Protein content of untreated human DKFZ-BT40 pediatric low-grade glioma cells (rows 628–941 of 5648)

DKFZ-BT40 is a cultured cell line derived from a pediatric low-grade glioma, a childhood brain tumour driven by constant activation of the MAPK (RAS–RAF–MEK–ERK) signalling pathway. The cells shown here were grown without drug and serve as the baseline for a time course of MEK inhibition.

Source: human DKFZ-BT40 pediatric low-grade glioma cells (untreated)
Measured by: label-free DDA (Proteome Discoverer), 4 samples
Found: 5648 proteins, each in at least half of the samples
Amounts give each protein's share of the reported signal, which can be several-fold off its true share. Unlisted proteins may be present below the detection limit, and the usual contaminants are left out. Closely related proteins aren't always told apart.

Gene	Protein name	Abundance (%)
SRSF3	Serine/arginine-rich splicing factor 3	0.024
EHD1	EH domain-containing protein 1	0.024
SEPTIN7	Septin-7	0.024
ERP29	Endoplasmic reticulum resident protein 29	0.024
RAP1B	Ras-related protein Rap-1b	0.024
S100A16	Protein S100-A16	0.023
SEC23A	Protein transport protein Sec23A	0.023
AIMP1	Aminoacyl tRNA synthase complex-interacting multifunctional protein 1	0.023
INTS1	Integrator complex subunit 1	0.023
PFN2	Profilin-2	0.023
DIABLO	Diablo IAP-binding mitochondrial protein	0.023
LONP1	Lon protease homolog, mitochondrial	0.023
HSD17B4	Peroxisomal multifunctional enzyme type 2	0.023
RANBP1	Ran-specific GTPase-activating protein	0.023
TXNRD1	Thioredoxin reductase 1, cytoplasmic	0.023
ARPC5	Actin-related protein 2/3 complex subunit 5	0.023
NFKB2	Nuclear factor NF-kappa-B p100 subunit	0.023
ARCN1	Coatomer subunit delta	0.023
RPS6	Small ribosomal subunit protein eS6	0.023
HUWE1	E3 ubiquitin-protein ligase HUWE1	0.023
UBA2	SUMO-activating enzyme subunit 2	0.023
SLK	STE20-like serine/threonine-protein kinase	0.022
LRRFIP1	Leucine-rich repeat flightless-interacting protein 1	0.022
COX6C	Cytochrome c oxidase subunit 6C	0.022
CACYBP	Calcyclin-binding protein	0.022
IDH2	Isocitrate dehydrogenase [NADP], mitochondrial	0.022
EHD4	EH domain-containing protein 4	0.022
PUF60	Poly(U)-binding-splicing factor PUF60	0.022
TPT1	Translationally-controlled tumor protein	0.022
RBBP7	Histone-binding protein RBBP7	0.022
SSBP1	Single-stranded DNA-binding protein, mitochondrial	0.022
DLST	Dihydrolipoyllysine-residue succinyltransferase component of 2-oxoglutarate dehydrogenase complex, mitochondrial	0.022
MTCH2	Mitochondrial carrier homolog 2	0.022
MRPL43	Large ribosomal subunit protein mL43	0.022
TIMP1	Metalloproteinase inhibitor 1	0.022
EIF5B	Eukaryotic translation initiation factor 5B	0.022
NQO1	NAD(P)H dehydrogenase [quinone] 1	0.022
SEC31A	Protein transport protein Sec31A	0.022
PXN	Paxillin	0.022
ATP6V1B2	V-type proton ATPase subunit B, brain isoform	0.022
ETFB	Electron transfer flavoprotein subunit beta	0.022
HNRNPDL	Heterogeneous nuclear ribonucleoprotein D-like	0.022
TMED4	Transmembrane emp24 domain-containing protein 4	0.022
BUB3	Mitotic checkpoint protein BUB3	0.022
ISG15	Ubiquitin-like protein ISG15	0.022
MAPRE1	Microtubule-associated protein RP/EB family member 1	0.022
CDC37	Hsp90 co-chaperone Cdc37	0.022
ARID1A	AT-rich interactive domain-containing protein 1A	0.022
COLGALT1	Procollagen galactosyltransferase 1	0.021
GFPT2	Glutamine--fructose-6-phosphate aminotransferase [isomerizing] 2	0.021
RTCB	RNA-splicing ligase RtcB homolog	0.021
RBBP4	Histone-binding protein RBBP4	0.021
IGF2BP3	Insulin-like growth factor 2 mRNA-binding protein 3	0.021
NUDC	Nuclear migration protein nudC	0.021
AKR1C3	Aldo-keto reductase family 1 member C3	0.021
CDCP1	CUB domain-containing protein 1	0.021
COL6A3	Collagen alpha-3(VI) chain	0.021
FXR1	RNA-binding protein FXR1	0.021
SUMO2	Small ubiquitin-related modifier 2	0.021
SNRPD3	Small nuclear ribonucleoprotein Sm D3	0.021
HARS1	Histidine--tRNA ligase, cytoplasmic	0.021
SUB1	Activated RNA polymerase II transcriptional coactivator p15	0.021
ELAVL1	ELAV-like protein 1	0.021
FARSA	Phenylalanine--tRNA ligase alpha subunit	0.021
SARNP	SAP domain-containing ribonucleoprotein	0.021
SRSF4	Serine/arginine-rich splicing factor 4	0.021
SMC1A	Structural maintenance of chromosomes protein 1A	0.021
B2M	Beta-2-microglobulin	0.021
RPS15	Small ribosomal subunit protein uS19	0.021
NME1	Nucleoside diphosphate kinase A	0.021
CEP170	Centrosomal protein of 170 kDa	0.021
SMC3	Structural maintenance of chromosomes protein 3	0.021
RCC1	Regulator of chromosome condensation	0.021
MTDH	Protein LYRIC	0.021
ITGB5	Integrin beta-5	0.021
PML	Protein PML	0.02
ITGAV	Integrin alpha-V	0.02
RPL24	Large ribosomal subunit protein eL24	0.02
PPA2	Inorganic pyrophosphatase 2, mitochondrial	0.02
RPL26	Large ribosomal subunit protein uL24	0.02
ALDH18A1	Delta-1-pyrroline-5-carboxylate synthase	0.02
EIF3G	Eukaryotic translation initiation factor 3 subunit G	0.02
NDUFAB1	Acyl carrier protein, mitochondrial	0.02
TUBA1C	Tubulin alpha-1C chain	0.02
SOD1	Superoxide dismutase [Cu-Zn]	0.02
NCEH1	Neutral cholesterol ester hydrolase 1	0.02
KLC1	Kinesin light chain 1	0.02
RPL28	Large ribosomal subunit protein eL28	0.02
FKBP3	Peptidyl-prolyl cis-trans isomerase FKBP3	0.02
SF1	Splicing factor 1	0.02
AK2	Adenylate kinase 2, mitochondrial	0.02
CSRP1	Cysteine and glycine-rich protein 1	0.02
FKBP1A	Peptidyl-prolyl cis-trans isomerase FKBP1A	0.02
VDAC3	Non-selective voltage-gated ion channel VDAC3	0.02
PSMB2	Proteasome subunit beta type-2	0.02
CAPN1	Calpain-1 catalytic subunit	0.02
RAB6A	Ras-related protein Rab-6A	0.02
EIF3H	Eukaryotic translation initiation factor 3 subunit H	0.019
RPS24	Small ribosomal subunit protein eS24	0.019
PSMB5	Proteasome subunit beta type-5	0.019
ACTR1A	Alpha-centractin	0.019
SRRT	Serrate RNA effector molecule homolog	0.019
ALDH6A1	Methylmalonate-semialdehyde/malonate-semialdehyde dehydrogenase [acylating], mitochondrial	0.019
CAPNS1	Calpain small subunit 1	0.019
PITPNM2	Membrane-associated phosphatidylinositol transfer protein 2	0.019
PDLIM7	PDZ and LIM domain protein 7	0.019
SMU1	WD40 repeat-containing protein SMU1	0.019
CKAP5	Cytoskeleton-associated protein 5	0.019
PSMB4	Proteasome subunit beta type-4	0.019
CYC1	Cytochrome c1, heme protein, mitochondrial	0.019
EIF3L	Eukaryotic translation initiation factor 3 subunit L	0.019
PSMB7	Proteasome subunit beta type-7	0.019
EIF2S2	Eukaryotic translation initiation factor 2 subunit 2	0.019
TJP1	Tight junction protein 1	0.019
PITRM1	Presequence protease, mitochondrial	0.019
NSFL1C	NSFL1 cofactor p47	0.019
DDOST	Dolichyl-diphosphooligosaccharide--protein glycosyltransferase 48 kDa subunit	0.019
LRP1	Prolow-density lipoprotein receptor-related protein 1	0.019
PRPF8	Pre-mRNA-processing-splicing factor 8	0.019
SOD2	Superoxide dismutase [Mn], mitochondrial	0.019
CRYZ	Quinone oxidoreductase	0.019
ETFA	Electron transfer flavoprotein subunit alpha, mitochondrial	0.019
CAPZA2	F-actin-capping protein subunit alpha-2	0.019
PDHB	Pyruvate dehydrogenase E1 component subunit beta, mitochondrial	0.018
SMARCA5	SWI/SNF-related matrix-associated actin-dependent regulator of chromatin subfamily A member 5	0.018
CNOT1	CCR4-NOT transcription complex subunit 1	0.018
CHST14	Carbohydrate sulfotransferase 14	0.018
ANXA7	Annexin A7	0.018
TP53BP1	TP53-binding protein 1	0.018
TCEA1	Transcription elongation factor A protein 1	0.018
TOP2B	DNA topoisomerase 2-beta	0.018
ATP2B1	Plasma membrane calcium-transporting ATPase 1	0.018
EHD2	EH domain-containing protein 2	0.018
VAPA	Vesicle-associated membrane protein-associated protein A	0.018
ALDH7A1	Alpha-aminoadipic semialdehyde dehydrogenase	0.018
CSDE1	Cold shock domain-containing protein E1	0.018
NRP2	Neuropilin-2	0.018
AMOTL2	Angiomotin-like protein 2	0.018
ACOT9	Acyl-coenzyme A thioesterase 9, mitochondrial	0.018
PPIL3	Peptidyl-prolyl cis-trans isomerase-like 3	0.018
TNPO1	Transportin-1	0.018
U2AF1	Splicing factor U2AF 35 kDa subunit	0.018
SNRPA	U1 small nuclear ribonucleoprotein A	0.018
AKR1B1	Aldo-keto reductase family 1 member B1	0.018
BTF3	Transcription factor BTF3	0.018
FDXR	NADPH:adrenodoxin oxidoreductase, mitochondrial	0.018
SCP2	Sterol carrier protein 2	0.018
PSMD6	26S proteasome non-ATPase regulatory subunit 6	0.018
MCM5	DNA replication licensing factor MCM5	0.018
ARF4	ADP-ribosylation factor 4	0.018
SUCLG2	Succinate--CoA ligase [GDP-forming] subunit beta, mitochondrial	0.018
ANXA11	Annexin A11	0.017
RPL38	Large ribosomal subunit protein eL38	0.017
NPEPPS	Puromycin-sensitive aminopeptidase	0.017
COL12A1	Collagen alpha-1(XII) chain	0.017
DEK	Protein DEK	0.017
ZFR	Zinc finger RNA-binding protein	0.017
SNTB1	Beta-1-syntrophin	0.017
TRAP1	Heat shock protein 75 kDa, mitochondrial	0.017
NSUN2	RNA cytosine C(5)-methyltransferase NSUN2	0.017
NDUFV1	NADH dehydrogenase [ubiquinone] flavoprotein 1, mitochondrial	0.017
CCAR2	Cell cycle and apoptosis regulator protein 2	0.017
RPL29	Large ribosomal subunit protein eL29	0.017
ATAD3A	ATPase family AAA domain-containing protein 3A	0.017
MARCKSL1	MARCKS-related protein	0.017
IPO4	Importin-4	0.017
DCTN1	Dynactin subunit 1	0.017
ENSEMBL:ENSBTAP00000024146	(Bos taurus) similar to alpha-2-macroglobulin isoform 1	0.017
SRP9	Signal recognition particle 9 kDa protein	0.017
MAP1S	Microtubule-associated protein 1S	0.017
SAMHD1	Deoxynucleoside triphosphate triphosphohydrolase SAMHD1	0.017
CPNE3	Copine-3	0.017
RAB14	Ras-related protein Rab-14	0.017
AKR1A1	Aldo-keto reductase family 1 member A1	0.017
ATP5F1C	ATP synthase F(1) complex subunit gamma, mitochondrial	0.017
HMGB2	High mobility group protein B2	0.017
PSMA2	Proteasome subunit alpha type-2	0.017
RSU1	Ras suppressor protein 1	0.017
CDV3	Protein CDV3 homolog	0.016
BSG	Basigin	0.016
EIF6	Eukaryotic translation initiation factor 6	0.016
TMED10	Transmembrane emp24 domain-containing protein 10	0.016
SCARB2	Lysosome membrane protein 2	0.016
SLC25A13	Electrogenic aspartate/glutamate antiporter SLC25A13, mitochondrial	0.016
PLAUR	Urokinase plasminogen activator surface receptor	0.016
MTPN	Myotrophin	0.016
SF3A3	Splicing factor 3A subunit 3	0.016
USP7	Ubiquitin carboxyl-terminal hydrolase 7	0.016
PRKACA	cAMP-dependent protein kinase catalytic subunit alpha	0.016
BASP1	Brain acid soluble protein 1	0.016
BANF1	Barrier-to-autointegration factor	0.016
PNPT1	Polyribonucleotide nucleotidyltransferase 1, mitochondrial	0.016
CCDC47	PAT complex subunit CCDC47	0.016
CARS1	Cysteine--tRNA ligase, cytoplasmic	0.016
EIF3M	Eukaryotic translation initiation factor 3 subunit M	0.016
USP5	Ubiquitin carboxyl-terminal hydrolase 5	0.016
FH	Fumarate hydratase, mitochondrial	0.016
UBA6	Ubiquitin-like modifier-activating enzyme 6	0.016
UBE2V1	Ubiquitin-conjugating enzyme E2 variant 1	0.016
OAS2	2'-5'-oligoadenylate synthase 2	0.016
SORBS2	Sorbin and SH3 domain-containing protein 2	0.016
P4HA2	Prolyl 4-hydroxylase subunit alpha-2	0.016
CNBP	CCHC-type zinc finger nucleic acid binding protein	0.016
CAMK2D	Calcium/calmodulin-dependent protein kinase type II subunit delta	0.016
HNRNPA0	Heterogeneous nuclear ribonucleoprotein A0	0.016
PGRMC1	Membrane-associated progesterone receptor component 1	0.016
IK	Protein Red	0.016
AK1	Adenylate kinase isoenzyme 1	0.016
UQCRFS1	Cytochrome b-c1 complex subunit Rieske, mitochondrial	0.016
SFXN3	Sideroflexin-3	0.016
ERAP2	Endoplasmic reticulum aminopeptidase 2	0.016
EXOC4	Exocyst complex component 4	0.016
SNRPD1	Small nuclear ribonucleoprotein Sm D1	0.016
DYNLL1	Dynein light chain 1, cytoplasmic	0.016
FDPS	Farnesyl pyrophosphate synthase	0.016
TARDBP	TAR DNA-binding protein 43	0.016
NDUFS2	NADH dehydrogenase [ubiquinone] iron-sulfur protein 2, mitochondrial	0.016
GLRX3	Glutaredoxin-3	0.016
EPB41L2	Band 4.1-like protein 2	0.016
BCAP31	B-cell receptor-associated protein 31	0.015
LTA4H	Leukotriene A-4 hydrolase	0.015
CPSF6	Cleavage and polyadenylation specificity factor subunit 6	0.015
ACSL3	Fatty acid CoA ligase Acsl3	0.015
ZNF207	BUB3-interacting and GLEBS motif-containing protein ZNF207	0.015
HNRNPAB	Heterogeneous nuclear ribonucleoprotein A/B	0.015
PSMD14	26S proteasome non-ATPase regulatory subunit 14	0.015
SEPTIN9	Septin-9	0.015
KPNA4	Importin subunit alpha-3	0.015
ADSS2	Adenylosuccinate synthetase isozyme 2	0.015
MTHFD1L	Monofunctional C1-tetrahydrofolate synthase, mitochondrial	0.015
EIF4B	Eukaryotic translation initiation factor 4B	0.015
EIF4H	Eukaryotic translation initiation factor 4H	0.015
NMT1	Glycylpeptide N-tetradecanoyltransferase 1	0.015
CCN2	CCN family member 2	0.015
AHSA1	Activator of 90 kDa heat shock protein ATPase homolog 1	0.015
RAP2B	Ras-related protein Rap-2b	0.015
GNB2	Guanine nucleotide-binding protein G(I)/G(S)/G(T) subunit beta-2	0.015
NUDT21	Cleavage and polyadenylation specificity factor subunit 5	0.015
LMAN1	Protein ERGIC-53	0.015
CNPY2	Protein canopy homolog 2	0.015
NUP98	Nuclear pore complex protein Nup98-Nup96	0.015
HINT1	Adenosine 5'-monophosphoramidase HINT1	0.015
S100A10	Protein S100-A10	0.015
NOP58	Nucleolar protein 58	0.015
DDX46	Probable ATP-dependent RNA helicase DDX46	0.015
ZRANB2	Zinc finger Ran-binding domain-containing protein 2	0.015
RAD50	DNA repair protein RAD50	0.015
DYNC1LI2	Cytoplasmic dynein 1 light intermediate chain 2	0.015
UPF2	Regulator of nonsense transcripts 2	0.015
TMOD3	Tropomodulin-3	0.015
IDH3A	Isocitrate dehydrogenase [NAD] subunit alpha, mitochondrial	0.015
NUTF2	Nuclear transport factor 2	0.015
DLAT	Dihydrolipoyllysine-residue acetyltransferase component of pyruvate dehydrogenase complex, mitochondrial	0.015
FAM120A	Constitutive coactivator of PPAR-gamma-like protein 1	0.015
LRBA	Lipopolysaccharide-responsive and beige-like anchor protein	0.015
MYBBP1A	Myb-binding protein 1A	0.015
GTF3C1	General transcription factor 3C polypeptide 1	0.015
CBX5	Chromobox protein homolog 5	0.015
MYEF2	Myelin expression factor 2	0.014
DDX6	Probable ATP-dependent RNA helicase DDX6	0.014
RPL35	Large ribosomal subunit protein uL29	0.014
UTRN	Utrophin	0.014
SUCLG1	Succinate--CoA ligase [ADP/GDP-forming] subunit alpha, mitochondrial	0.014
GDI1	Rab GDP dissociation inhibitor alpha	0.014
TPD52L2	Tumor protein D54	0.014
CNDP2	Cytosolic non-specific dipeptidase	0.014
ALDH9A1	4-trimethylaminobutyraldehyde dehydrogenase	0.014
RCC2	Protein RCC2	0.014
SRP14	Signal recognition particle 14 kDa protein	0.014
PSMD12	26S proteasome non-ATPase regulatory subunit 12	0.014
EPN2	Epsin-2	0.014
ESYT1	Extended synaptotagmin-1	0.014
PRPF6	Pre-mRNA-processing factor 6	0.014
PGLS	6-phosphogluconolactonase	0.014
NUP155	Nuclear pore complex protein Nup155	0.014
CAVIN3	Caveolae-associated protein 3	0.014
PPM1G	Protein phosphatase 1G	0.014
SLIRP	SRA stem-loop-interacting RNA-binding protein, mitochondrial	0.014
TRIM25	E3 ubiquitin/ISG15 ligase TRIM25	0.014
ECI2	Enoyl-CoA delta isomerase 2	0.014
STX4	Syntaxin-4	0.014
COX6B1	Cytochrome c oxidase subunit 6B1	0.014
RPL31	Large ribosomal subunit protein eL31	0.014
PTPN12	Tyrosine-protein phosphatase non-receptor type 12	0.014
CTNND1	Catenin delta-1	0.014
TYMP	Thymidine phosphorylase	0.014
AP1B1	AP-1 complex subunit beta-1	0.014
MAGOH	Protein mago nashi homolog	0.014
TOMM70	Mitochondrial import receptor subunit TOM70	0.014
DNAJA1	DnaJ homolog subfamily A member 1	0.014
ANK3	Ankyrin-3	0.014
RNF213	E3 ubiquitin-protein ligase RNF213	0.014
ACTL6A	Actin-like protein 6A	0.014
TOR1AIP1	Torsin-1A-interacting protein 1	0.014
HCFC1	Host cell factor 1	0.014
NCLN	BOS complex subunit NCLN	0.014
AP3B1	AP-3 complex subunit beta-1	0.014
AGK	Acylglycerol kinase, mitochondrial	0.014
RPS23	Small ribosomal subunit protein uS12	0.014
SMC2	Structural maintenance of chromosomes protein 2	0.014
SPATS2L	SPATS2-like protein	0.014
DNM1L	Dynamin-1-like protein	0.014
FBN1	Fibrillin-1	0.014
STK39	STE20/SPS1-related proline-alanine-rich protein kinase	0.014
NDUFB10	NADH dehydrogenase [ubiquinone] 1 beta subcomplex subunit 10	0.014
TRIP6	Thyroid receptor-interacting protein 6	0.014
APRT	Adenine phosphoribosyltransferase	0.014
PSMD4	26S proteasome non-ATPase regulatory subunit 4	0.014
ZC3HAV1	Zinc finger CCCH-type antiviral protein 1	0.014
DOCK7	Dedicator of cytokinesis protein 7	0.014
MAP1B	Microtubule-associated protein 1B	0.014
USO1	General vesicular transport factor p115	0.014
RBM25	RNA-binding protein 25	0.014
GLS	Glutaminase kidney isoform, mitochondrial	0.014